# cshA (DEAD-box ATP-dependent RNA helicase CshA) in Staphylococcus aureus

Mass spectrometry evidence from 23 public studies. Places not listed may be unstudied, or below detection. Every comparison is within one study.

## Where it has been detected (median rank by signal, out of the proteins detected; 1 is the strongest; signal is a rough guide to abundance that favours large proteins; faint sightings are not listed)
- cultured cells — #280 of 1300 (21 studies, middle half 180 to 400)

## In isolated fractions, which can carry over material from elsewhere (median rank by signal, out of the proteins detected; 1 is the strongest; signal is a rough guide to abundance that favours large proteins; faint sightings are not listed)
- cultured cells, cell surface — #30 of 750 (1 study)
- cultured cells, insoluble fraction — #150 of 600 (1 study)

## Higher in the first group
- monensin-resistant mutant 2 vs susceptible parent strain [Staphylococcus aureus USA300 JE2 strains grown in Mueller-Hinton broth]: 1.5× (n=2)
- monensin-resistant mutant 3 vs susceptible parent strain [Staphylococcus aureus USA300 JE2 strains grown in Mueller-Hinton broth]: 1.7× (n=2)
- monensin-resistant mutant 4 vs susceptible parent strain [Staphylococcus aureus USA300 JE2 strains grown in Mueller-Hinton broth]: 1.6× (n=2)
- growth on bovine serum vs growth on BHI [Staphylococcus aureus JE2 (MRSA) cultures grown on agar]: 1.9× (n=5)
- growth in milk vs growth on BHI [Staphylococcus aureus JE2 (MRSA) cultures grown on agar]: 1.7× (n=5)
- TiO2 nanotube surface vs plain 3D-printed titanium surface [Staphylococcus aureus NCTC 8325 bacteria adhered to 3D-printed Ti-6Al-4V ELI surfaces for 8 h]: 1.9× (n=3)

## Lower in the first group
- 3.13 µM I16 vs DMSO, stationary phase [Staphylococcus aureus NCTC 8325 cultures in stationary growth phase]: 1.5× (n=3)
- 16 h vs 3 h of growth [cells of Staphylococcus aureus USA300 LAC grown in TSB]: 2.4× (n=4)